# Caspase-7 (Casp7) in Mus musculus

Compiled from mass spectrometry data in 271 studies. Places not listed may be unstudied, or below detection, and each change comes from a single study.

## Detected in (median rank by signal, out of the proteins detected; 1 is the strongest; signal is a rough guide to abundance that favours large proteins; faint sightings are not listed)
• kidney tubules [rank 530 of 6600 (1 study)]
• intestine [rank 620 of 6000 (4 studies, 560 to 680)]
• jejunum [rank 630 of 4500 (4 studies, 160 to 970)]
• small intestine [rank 770 of 6000 (2 studies, 650 to 890)]
• colonic mucus [rank 540 of 1500 (1 study)]
• small intestine epithelium [rank 1000 of 4200 (2 studies, 930 to 1200)]
• spinal cord stem cell cultures [rank 1600 of 7700 (1 study)]
• ileum [rank 710 of 1600 (3 studies, 660 to 1300)]
• MIN6 cells [rank 1700 of 8300 (1 study)]
• feces (microbial community with Mus musculus) [rank 500 of 750 (1 study)]
• large intestine [rank 1600 of 7300 (1 study)]
• colon (Mus musculus with Citrobacter rodentium) [rank 1300 of 4700 (1 study)]
• distal colon [rank 1500 of 6000 (1 study)]
• lens fiber cells [rank 960 of 2300 (1 study)]
• cecum [rank 1300 of 4200 (1 study)]
• intestinal epithelial cells [rank 1800 of 7300 (1 study)]
• intestinal organoids [rank 1400 of 4400 (2 studies, 1200 to 1500)]
• proximal colon [rank 1700 of 5900 (1 study)]
• colon [rank 1300 of 3400 (11 studies, middle half 1200 to 1600)]
• Paneth cells [rank 1600 of 4600 (1 study)]
• femur [rank 1900 of 6200 (1 study)]
• forearm bone [rank 1900 of 6400 (1 study)]
• lens [rank 1400 of 3100 (2 studies, 1100 to 1700)]
• Paneth cells (Mus musculus with Salmonella enterica) [rank 1700 of 4600 (1 study)]
• mast cells [rank 2100 of 6600 (1 study)]
• pelvis [rank 2000 of 6100 (1 study)]
• bEnd.3 cells [rank 1900 of 5300 (2 studies, 1300 to 2500)]
• colon epithelial cells [rank 2100 of 6800 (3 studies, 1100 to 3000)]
• blood progenitor cells [rank 2400 of 8300 (1 study)]
• BV-2 cells [rank 2400 of 8100 (1 study)]
• bone marrow [rank 2100 of 6200 (3 studies, 1700 to 3200)]
• bone marrow neutrophils [rank 1700 of 4000 (3 studies, 1500 to 1900)]
• primary myoblasts [rank 2100 of 6000 (1 study)]
• MutuDC cells [rank 2200 of 6400 (1 study)]
• spermatogonia [rank 2100 of 5900 (2 studies, 1800 to 2500)]
• Ba/F3 cells [rank 2000 of 5300 (2 studies, 2000 to 2100)]
• blood myeloid cells [rank 2200 of 6000 (1 study)]
• lung neutrophils [rank 1800 of 4000 (2 studies, 1300 to 2300)]
• spinal cord macrophages [rank 2600 of 8400 (1 study)]
• kidney abscess (Mus musculus with Staphylococcus aureus) [rank 1300 of 2100 (1 study)]
• testis [rank 2800 of 8900 (2 studies, 2700 to 2800)]
• thymus [rank 2600 of 7900 (2 studies, 2500 to 2800)]
• preMegE bone marrow progenitors [rank 1900 of 4200 (1 study)]
• lung [rank 2400 of 6300 (13 studies, middle half 2200 to 2700)]
• primary hepatocytes [rank 2200 of 4900 (2 studies, 1700 to 2700)]
• leukemia stem cells [rank 2500 of 6100 (2 studies, 1500 to 3400)]
• abscess interface (Mus musculus with Staphylococcus aureus) [rank 1500 of 2200 (1 study)]
• intestinal crypts [rank 2000 of 3800 (2 studies, 1500 to 2400)]
• colon epithelium (Mus musculus with Citrobacter rodentium) [rank 2500 of 6300 (1 study)]
• AML cells [rank 2400 of 5600 (1 study)]
• NSC-34 cells [rank 2600 of 6300 (1 study)]
• heart [rank 2700 of 6600 (2 studies, 1800 to 3600)]
• spermatocytes [rank 2800 of 7000 (1 study)]
• neuroblastoma tumor [rank 3100 of 8200 (2 studies, 1700 to 4400)]
• glomeruli [rank 3300 of 9700 (1 study)]
• spleen T cells [rank 2000 of 3300 (1 study)]
• kidney glomerulus [rank 3300 of 8800 (1 study)]
• hepatoma cells [rank 3200 of 8600 (1 study)]
• synovial fluid cells [rank 2000 of 3100 (1 study)]
• MH22a cells [rank 2800 of 6300 (1 study)]
• bone marrow-derived macrophages [rank 2800 of 6200 (7 studies, 2200 to 3900)]
• stomach [rank 3100 of 7700 (3 studies, 3100 to 4100)]
• Hepa 1-6 cells [rank 2800 of 6100 (2 studies, 2000 to 3700)]
• podocytes [rank 3100 of 7400 (1 study)]
• liver endothelial cells [rank 2300 of 4100 (1 study)]
• liver [rank 2700 of 5400 (58 studies, middle half 2300 to 3100)]
• pancreatic epithelial cells [rank 2700 of 5400 (1 study)]
• lymph node T cells [rank 3100 of 7000 (1 study)]
• spleen [rank 3300 of 7800 (8 studies, middle half 2800 to 3800)]
• bone marrow-derived dendritic cells [rank 2100 of 3200 (1 study)]
• Hoxb8-derived neutrophils [rank 2300 of 3900 (1 study)]
• embryonic stem cells [rank 3200 of 7200 (5 studies, 1800 to 4300)]
• liver sinusoidal endothelial cells [rank 3000 of 6500 (1 study)]
• cultured microglia [rank 3200 of 7000 (1 study)]
• gonadal adipose tissue [rank 3000 of 6400 (1 study)]
• γδT17 cells [rank 2900 of 6100 (1 study)]
• calvaria [rank 2600 of 4600 (1 study)]
• epididymal white adipose tissue [rank 3100 of 6700 (2 studies, 2700 to 3600)]
• mIMCD-3 cells [rank 2700 of 5100 (2 studies, 2700 to 2800)]
• subcutaneous adipose tissue [rank 3600 of 8700 (1 study)]
• preCFU-E bone marrow progenitors [rank 2600 of 4400 (1 study)]
• brain endothelial cells [rank 3100 of 6400 (2 studies, 2800 to 3400)]
• spinal cord neural stem cells [rank 2800 of 5400 (1 study)]
• quadriceps muscle [rank 2500 of 4000 (1 study)]
• visceral adipose tissue [rank 3800 of 8700 (1 study)]
• brain [rank 3600 of 7800 (3 studies, 1600 to 6600)]
• bone marrow monocytes [rank 2600 of 4100 (1 study)]
• subcutaneous white adipose tissue [rank 3200 of 6100 (3 studies, 3200 to 4100)]
• macrophages [rank 3000 of 5500 (2 studies, 2800 to 3200)]
• muscle [rank 2400 of 3500 (1 study)]
• NIH-3T3 cells [rank 3400 of 6800 (1 study)]
• small cell lung cancer cells [rank 3200 of 5700 (1 study)]
• T cells [rank 3400 of 6800 (2 studies, 2400 to 4500)]
• blastocyst [rank 3000 of 5200 (2 studies, 1900 to 4100)]
• cortical cultures [rank 2700 of 4200 (1 study)]
• cardiomyocytes [rank 3100 of 5500 (1 study)]
• muscle stem cells [rank 3500 of 6900 (1 study)]
• hypothalamus [rank 3300 of 6000 (1 study)]
• bone marrow inflammatory monocytes [rank 3500 of 6700 (1 study)]
• BMA3.1A7 cells [rank 3200 of 5500 (1 study)]
• kidney [rank 3700 of 7500 (4 studies, 3400 to 5500)]
• N9 microglia [rank 3400 of 6300 (1 study)]
• natural killer cells [rank 2900 of 4600 (2 studies, 2800 to 3000)]
• lung tumor [rank 3200 of 5500 (1 study)]
• cortical cultures (Mus musculus with Human alphaherpesvirus 1) [rank 2800 of 4100 (1 study)]
• ovary [rank 3600 of 6900 (2 studies, 3600 to 3700)]
• cortical neurons [rank 3900 of 7700 (2 studies, 3100 to 4700)]
• Hoxb8 progenitor cells [rank 3000 of 4800 (1 study)]
• lineage-negative bone marrow cells [rank 2800 of 4000 (1 study)]
• brown adipose tissue [rank 3700 of 7000 (2 studies, 3500 to 4000)]
• posterior presomitic mesoderm [rank 3900 of 7400 (1 study)]
• skin fibroblasts [rank 3300 of 5400 (1 study)]
• pluripotent stem cells [rank 3800 of 7000 (1 study)]
• B16-F10 cells [rank 3900 of 7400 (1 study)]
• peritoneal macrophages [rank 3800 of 6800 (1 study)]
• forebrain [rank 4000 of 7600 (1 study)]
• activated splenocytes [rank 3300 of 5000 (1 study)]
• Th2 cells [rank 4000 of 7200 (2 studies, 3900 to 4000)]
• cardiac outflow tract [rank 3700 of 6200 (1 study)]
• anterior presomitic mesoderm [rank 4100 of 7500 (1 study)]
• hematopoietic progenitor cells [rank 3800 of 6600 (1 study)]
• cortical astrocytes [rank 3800 of 6500 (1 study)]
• somites [rank 4100 of 7500 (1 study)]
• embryonic fibroblasts [rank 4000 of 6800 (10 studies, middle half 3000 to 4300)]
• RAW264.7 cells [rank 3500 of 5300 (3 studies, 3000 to 3700)]
• CD8+ T cells [rank 4300 of 7700 (5 studies, 2900 to 5300)]
• hepatocytes [rank 4300 of 7600 (3 studies, 1400 to 4700)]
• J774A.1 cells [rank 3800 of 5900 (1 study)]
• heart left ventricle [rank 3600 of 5100 (1 study)]
• CD4+ T cells [rank 4200 of 7100 (6 studies, 3400 to 4600)]
• C2C12 cells [rank 4300 of 7200 (1 study)]
• glomerulus [rank 4300 of 7400 (2 studies, 3000 to 5700)]
• preosteoclasts [rank 3800 of 5600 (1 study)]
• cytotoxic T cells [rank 4400 of 6700 (2 studies, 4300 to 4400)]
• pancreas [rank 4800 of 7900 (1 study)]
• gonadal white adipocytes [rank 4700 of 7600 (1 study)]
• Neuro-2a cells [rank 4600 of 7200 (2 studies, 4300 to 4800)]
• fibroblasts [rank 4900 of 7900 (1 study)]
• B cells [rank 4900 of 7500 (1 study)]
• microglia [rank 5000 of 7400 (3 studies, 3000 to 5100)]
• IMG microglial cells [rank 5200 of 7800 (2 studies, 4800 to 5600)]
• primary neurons [rank 6000 of 9200 (1 study)]

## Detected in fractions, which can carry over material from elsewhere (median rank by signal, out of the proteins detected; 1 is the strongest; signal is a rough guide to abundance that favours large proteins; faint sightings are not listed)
• MH-S cells, extracellular vesicles [rank 1000 of 4300 (1 study)]
• bone marrow neutrophils, neutrophil extracellular traps [rank 1200 of 4600 (1 study)]
• mesothelial cells, cytosol [rank 1200 of 4200 (1 study)]
• bone marrow, cytoplasm [rank 1500 of 7300 (1 study)]
• small intestinal epithelial cells, cytosol [rank 1500 of 4900 (1 study)]
• brain microvessels, microvascular fragments [rank 2400 of 9100 (1 study)]

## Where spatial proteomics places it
• cytoplasm [liver]

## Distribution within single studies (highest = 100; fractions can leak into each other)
• BV-2 cells 100, cultured microglia 53, microglia 11
• liver 100, kidney 43, brain 27
• small intestine 100, large intestine 46, bone marrow 31, liver 27, down to brain 2

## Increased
• anti-CD40 + IL-4 (40 h) vs naive [B cells purified from lymph nodes of adult C57BL/6 mice]: 2.2× (n=3)
• anti-IgM (40 h) vs naive [B cells purified from lymph nodes of adult C57BL/6 mice]: 1.9× (n=3)
• anti-IgM + anti-CD40 (40 h) vs naive [B cells purified from lymph nodes of adult C57BL/6 mice]: 2.3× (n=3)
• anti-IgM + anti-CD40 + IL-4 (40 h) vs naive [B cells purified from lymph nodes of adult C57BL/6 mice]: 1.9× (n=3)
• anti-IgM + IL-4 (40 h) vs naive [B cells purified from lymph nodes of adult C57BL/6 mice]: 1.6× (n=3)
• LPS (10 ng/ml, 24 h) vs untreated [bone marrow-derived macrophages differentiated in vitro with M-CSF from C57BL/6J mice]: 1.7× (n=4)
• Zbed6 knockout vs wild type [C2C12 mouse myoblast cells]: 1.8×
• T-cadherin siRNA vs control siRNA [C2C12 mouse myotubes]: 2.1× (n=4)
• epithelial Dhps deletion vs floxed control, both infected with Citrobacter rodentium [isolated colonic epithelial cells of mice]: 8.3× (n=3)
• high-fat diet-induced obesity vs chow-fed control [inguinal white adipose tissue of adult male C57BL/6J mice]: 1.7× (n=5)
• differentiated enterocyte-like state (Wnt inhibition with IWP-2) vs crypt-like state (Wnt stimulation with CHIR99021) [mini-gut organoids grown from mouse Lgr5+ intestinal stem cells in Matrigel]: 4.6× (n=3)
• differentiated (Wnt inhibition, IWP-2) vs crypt-like (Wnt stimulation, CHIR99021) [mini-gut organoids grown in Matrigel from mouse Lgr5+ intestinal stem cells]: 4.6× (n=3)
• 4-OHT-induced Cdk8 deletion (Cdk8/19 knockout) vs ethanol vehicle [small intestinal organoids from VillinCreER T2 Cdk8 flox/flox Cdk19 knockout mice]: 1.6× (n=3)
• sepsis-associated acute kidney injury vs sepsis without kidney injury, both 24 h after LPS [kidney of adult male C57BL/6 mice]: 3.2× (n=6)
• liver-specific Uox knockout vs control [kidney of mice with hepatocyte-specific Uox deletion and control mice]: 2.1× (n=6)
• ethanol vs untreated, in Bbs4 knockout cells [mouse kidney medullary (KM) cells]: 3.2× (n=3)
• postnatal day 1 vs embryonic day 15.5, wild type [whole lenses of postnatal day 1 C57BL/6J mice vs whole lenses of embryonic day 15.5 C57BL/6J mice]: 1.9× (n=3)
• CGI-58 ASO vs control ASO, both on CDAHFD [liver of mice fed a choline-deficient, L-amino acid-defined, high-fat diet]: 1.5× (n=6)
• hepatocyte-specific Atg7 knockout vs control [cytoplasmic fraction of livers from 3-month-old C57BL/6 mice]: 1.7×
• Neisseria OMVs (50 µg/mL, 24 h) vs PBS [mouse macrophages in culture]: 2× (n=3)
• poly(I:C) (10 µg/ml, 24 h) vs untrained [macrophages differentiated in culture from mouse Hoxb8 progenitors with M-CSF]: 1.9× (n=4)
• cerulein-induced acute pancreatitis vs sham [pancreas of mice]: 1.5× (n=6)
• chronic hypoxia vs standard chow diet (normoxia) [right ventricle of adult mice]: 1.8× (n=4)
• chronic hypoxia added to high-fat diet and L-NAME vs high-fat diet and L-NAME alone [right ventricle of adult mice]: 2× (n=5)
• round spermatids vs late diplotene spermatocytes [sorted male germ cells from mouse testis]: 2.4× (n=3)
• spared nerve injury vs sham surgery, 14 days after [sciatic nerve of 4-week-old male mice]: 1.7× (n=6)

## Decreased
• activated vs naive [primary B cells from mouse lymph nodes]: 2.3× (n=3)
• FOXO inhibitor vs none, both under mTOR inhibitor for 2 days [single pre-implantation mouse embryos]: 1.7× (n=5)
• Compound 27 Elovl1 inhibitor (7 days) vs vehicle [membrane fraction of bone marrow cells from INR leukemic mice co-cultured with bone marrow endothelial cells]: 1.7× (n=3)
• Acly shRNA knockdown vs control [mouse C3H10T1/2 cells]: 4.7× (n=3)
• Citrobacter rodentium infection (14 days) vs uninfected, in Dhps floxed mice [isolated colonic epithelial cells of mice]: 7.4× (n=4)
• wild-type C. rodentium-attached cells (6 dpi) vs uninfected [EpCAM+ colonic epithelial cells sorted from distal colon of C57BL/6 mice]: 1.8× (n=3)
• CRM12 C. rodentium-attached cells (6 dpi) vs uninfected [EpCAM+ colonic epithelial cells sorted from distal colon of C57BL/6 mice]: 2.1× (n=3)
• C. rodentium-attached vs non-attached cells, CRM12 infection at 6 dpi [EpCAM+ colonic epithelial cells sorted from distal colon of C57BL/6 mice]: 1.4× (n=3)
• 24 h of epiblast-like cell induction vs untreated [mouse embryonic stem cells (E14TG2a) differentiated towards epiblast-like cells]: 1.8× (n=4)
• 48 h of epiblast-like cell induction vs untreated [mouse embryonic stem cells (E14TG2a) differentiated towards epiblast-like cells]: 2.5× (n=4)
• 72 h of epiblast-like cell induction vs untreated [mouse embryonic stem cells (E14TG2a) differentiated towards epiblast-like cells]: 2.4× (n=4)
• 2iL to serum/LIF for 3 days vs 2iL [mouse E14Tg2a embryonic stem cells]: 1.5× (n=3)
• 2iL to serum/LIF for 7 days vs 2iL [mouse E14Tg2a embryonic stem cells]: 1.8× (n=3)
• 96 h vs 0 h [mouse embryonic stem cell-derived gastruloids]: quantified only in 0 h (n=3)
• 6-AN/Cys@ZIF-8 (24 h) vs untreated [mouse Hepa1-6 hepatoma cells]: 2.4× (n=4)
• Kdm5b knockout pool vs wild type [immortalized adult-derived mouse microglial (IMG) cells]: 1.5× (n=3)
• Kdm5b knockout pool vs wild type, both with LPS for 24 h [immortalized adult-derived mouse microglial (IMG) cells]: 2.1× (n=3)
• 4 weeks vs 1 week of age [kidney of C57BL/6J mice]: 2.3× (n=10)
• K6W-Ub transgenic vs wild type, at postnatal day 1 [whole lenses of postnatal day 1 C57BL/6J mice]: 2.4× (n=3)
• liver-specific Lonp1 knockout vs wild type [liver of mice]: 2.3× (n=3)
• 450 mOsm/l medium vs 350 mOsm/l control, both at 37 °C [quiescent primary lung fibroblasts from mice, grown to confluence in culture]: 1.5× (n=2)
• osmotic stress (sucrose 450 mosm/L, 24 h) vs control medium, both mock transfected [mouse embryonic fibroblast (MEF) cells]: 3.3× (n=5)
• osmotic stress (sucrose 450 mosm/L, 24 h) vs control medium, both Bpgm knockdown [mouse embryonic fibroblast (MEF) cells]: 1.9× (n=5)
• 24 h 2D culture of primary hepatocytes vs whole liver [primary hepatocytes isolated from liver of adult male C57BL/6NTac mice and 2D-cultured vs liver of adult male C57BL/6NTac mice]: 1.6× (n=8)
• zygotene vs leptotene spermatocytes [sorted male germ cells from mouse testis]: 1.7× (n=3)
• early pachytene vs zygotene spermatocytes [sorted male germ cells from mouse testis]: 1.6× (n=3)
• corneal abrasion (18 h) vs basal, in Pax6+/+ mice [tears of adult female mice]: 1.8× (n=5)
• corneal abrasion (18 h) vs basal, in Pax6+/- mutant mice [tears of adult female mice]: 1.8× (n=5)

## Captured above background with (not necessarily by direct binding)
• 10 µM sterculic acid vs vehicle, no LPS [streptavidin pull-downs of biotin-tetrazine clicked proteins from mouse DC2.4 dendritic cells]: 3.9× (n=3)
• 10 µM sterculic acid vs vehicle, both after 100 ng/mL LPS for 24 h [streptavidin pull-downs of biotin-tetrazine clicked proteins from mouse DC2.4 dendritic cells]: 3.8× (n=3)

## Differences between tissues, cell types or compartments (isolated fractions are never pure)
• isolated brain endothelial cells vs full brain tissue [Mus musculus]: quantified only in Brain endothelial cells (n=4)
• kidney vs brain [Mus musculus]: 1.6× higher (n=2)
• kidney vs liver, ZT4 [Mus musculus nuclear extract]: 2.2× lower (n=3)
• kidney vs liver, ZT10 [Mus musculus nuclear extract]: 4.1× lower (n=3)
• Lgr5-high cells vs Lgr5-low cells [Mus musculus]: 2× lower (n=12)
• liver vs brain [Mus musculus]: 3.6× higher (n=2)
• lung vs liver, ZT7 [Mus musculus nuclear extract]: 2× higher (n=3)
• pDC vs cDC1 [Mus musculus]: 3.1× lower (n=4)
• pDC vs cDC2 [Mus musculus]: 2.7× lower (n=4)
• preCFU-E vs preMegE, both wild type [Mus musculus]: 1.7× lower (n=3)

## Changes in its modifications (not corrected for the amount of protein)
• S16 phosphorylation (P97864): dexamethasone vs untreated, both insulin-stimulated [mouse 3T3-L1 adipocytes differentiated in culture]: 1.5× lower (n=4)
• S16 phosphorylation (P97864): TNF vs untreated, both insulin-stimulated [mouse 3T3-L1 adipocytes differentiated in culture]: 3.7× higher (n=4)
• S16 phosphorylation (P97864): dexamethasone vs untreated, both unstimulated [mouse 3T3-L1 adipocytes differentiated in culture]: 2× lower (n=4)
• S16 phosphorylation (P97864): TNF vs untreated, both unstimulated [mouse 3T3-L1 adipocytes differentiated in culture]: 3.7× higher (n=4)
• S16 phosphorylation (P97864): JAK2 V617F vs wild-type JAK2, both untreated [mouse Ba/F3 pro-B cells expressing JAK2]: 1.7× higher (n=4)
• S16 phosphorylation (P97864): Ybx1 shRNA knockdown vs non-targeting shRNA [mouse Ba/F3 pro-B cells expressing JAK2 V617F]: 2× higher (n=4)
• S16 phosphorylation (P97864): 450 mOsm/l medium vs 350 mOsm/l control, both at 37 °C [quiescent primary lung fibroblasts from mice, grown to confluence in culture]: 1.5× lower (n=2)
• S16 phosphorylation (P97864): Fgfr2 lacking exon 18 overexpression vs GFP [mouse NMuMG mammary epithelial cells stably expressing the indicated construct]: 1.7× lower (n=4)
• S16 phosphorylation (P97864): Fgfr2 lacking exon 18 vs full-length Fgfr2 [mouse NMuMG mammary epithelial cells stably expressing the indicated construct]: 1.7× lower (n=4)
• S17 phosphorylation (P97864): EPO vs untreated, wild-type JAK2 [mouse Ba/F3 pro-B cells expressing JAK2]: quantified only in WT untreated (n=4)
• S17 phosphorylation (P97864): 450 mOsm/l medium vs 350 mOsm/l control, both at 37 °C [quiescent primary lung fibroblasts from mice, grown to confluence in culture]: 1.6× lower (n=2)
• S18 phosphorylation (P97864): TNF vs untreated, both insulin-stimulated [mouse 3T3-L1 adipocytes differentiated in culture]: 4.2× higher (n=4)
• S18 phosphorylation (P97864): antimycin A vs untreated, both insulin-stimulated [mouse 3T3-L1 adipocytes differentiated in culture]: 1.9× higher (n=4)
• S18 phosphorylation (P97864): TNF vs untreated, both unstimulated [mouse 3T3-L1 adipocytes differentiated in culture]: 2.3× higher (n=4)
• S44 phosphorylation (P97864): Ybx1 shRNA knockdown vs non-targeting shRNA [mouse Ba/F3 pro-B cells expressing JAK2 V617F]: 1.9× lower (n=4)
• Y58 phosphotyrosine (P97864): Fgfr2 lacking exon 18 vs full-length Fgfr2 [mouse NMuMG mammary epithelial cells stably expressing the indicated construct]: 5.7× lower (n=3)